At1g21660 (AT1G21660 protein), Arabidopsis thaliana

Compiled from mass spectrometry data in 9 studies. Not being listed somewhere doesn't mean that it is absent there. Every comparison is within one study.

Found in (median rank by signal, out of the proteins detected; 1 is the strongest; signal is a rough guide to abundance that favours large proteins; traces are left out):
root	rank 2800 of 7600 (3 studies, 1500 to 3600)
seedling	rank 2500 of 5400 (5 studies, 1500 to 4300)
shoot	rank 3300 of 6100 (2 studies, 2900 to 3700)

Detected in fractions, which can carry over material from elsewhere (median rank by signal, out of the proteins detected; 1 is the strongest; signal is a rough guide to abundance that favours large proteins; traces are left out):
cultured cells, clathrin-coated vesicles	rank 10 of 3400 (1 study)

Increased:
whole seedlings of Arabidopsis thaliana Col-0 grown 3 days in the dark; 72 h white light vs 0 h (etiolated): 2× (n=3)
whole seedlings of Arabidopsis thaliana Col-0 grown 3 days in the dark; 96 h white light vs 0 h (etiolated): 2.8× (n=3)
Arabidopsis thaliana Col-0 plants; nitrogen starvation vs control with nitrogen: 1.5× (n=4)

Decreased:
Arabidopsis thaliana Col-0 plants; carbon starvation vs control with carbon: 5.3× (n=4)
Arabidopsis thaliana plants; carbon starvation vs control with carbon, in atg5 knockout: 6× (n=4)
Arabidopsis thaliana plants; carbon starvation vs control with carbon, in atg7 knockout: 4× (n=4)
Arabidopsis thaliana plants; carbon starvation vs control with carbon, in atg8 nine-gene mutant: 6.8× (n=4)